Title: queA (S-adenosylmethionine:tRNA ribosyltransferase-isomerase) in Pseudomonas aeruginosa

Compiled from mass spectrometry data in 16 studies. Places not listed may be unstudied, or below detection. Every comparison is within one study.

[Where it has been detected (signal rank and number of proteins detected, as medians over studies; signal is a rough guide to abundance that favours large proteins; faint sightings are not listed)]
cultured cells (Pseudomonas aeruginosa with Pseudomonas phage WCHPA-P1) [no. 930 of 3400 (1 study)]
cultured cells (Pseudomonas aeruginosa with Pseudomonas phage phiKZ) [no. 990 of 3000 (2 studies, 580 to 1400)]
cultured cells [no. 1400 of 2800 (13 studies, middle half 1100 to 1500)]
intracellular in epithelial cells (Pseudomonas aeruginosa with Homo sapiens) [no. 1900 of 4200 (1 study)]

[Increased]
Pseudomonas aeruginosa UCBPP-PA14 cells in MOPS minimal medium; nutrient-replete growth vs 48 h nitrogen starvation: 2.3x (n=4)

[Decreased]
Pseudomonas aeruginosa PA14 liquid cultures; 10 h vs 1 h of growth: 1.6x (n=4)